Title: Cand1 Cullin-associated NEDD8-dissociated protein 1, Drosophila melanogaster

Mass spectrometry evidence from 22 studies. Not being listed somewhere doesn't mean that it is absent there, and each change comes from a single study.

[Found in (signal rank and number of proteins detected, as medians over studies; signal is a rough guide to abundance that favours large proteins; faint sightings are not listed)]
* S2R+ cells | no. 140 of 4200 (1 study)
* preblastoderm embryo extract | no. 150 of 2500 (1 study)
* testis | no. 240 of 5700 (1 study)
* embryo | no. 420 of 1600 (1 study)
* S2 cells (Drosophila melanogaster with Cricket paralysis virus) | no. 460 of 1400 (1 study)
* head | no. 870 of 4600 (4 studies, 380 to 1200)
* S2 cells | no. 480 of 1400 (1 study)
* whole body | no. 750 of 3100 (3 studies, 200 to 1000)
* prepupa | no. 1300 of 6900 (1 study)
* midgut | no. 670 of 1400 (3 studies, 460 to 980)
* larva | no. 1300 of 5100 (2 studies, 1100 to 1400)
* flight muscle | no. 1000 of 2200 (1 study)
* male accessory gland | no. 1100 of 1600 (1 study)

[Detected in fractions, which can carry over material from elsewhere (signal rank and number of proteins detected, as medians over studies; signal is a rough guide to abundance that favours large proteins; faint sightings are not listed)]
* S2 cells, lipid droplets | no. 170 of 4100 (1 study)
* ovarian somatic cells, chromatin | no. 200 of 690 (1 study)
* L2-4 cells, cytoplasm | no. 680 of 3300 (1 study)
* L2-4 cells, membranes | no. 790 of 3900 (1 study)

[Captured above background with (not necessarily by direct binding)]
* formaldehyde crosslinked vs non-crosslinked [oligo-dT polyA+ RNA pull-downs from Drosophila S2 cells]: quantified only in FA (n=3)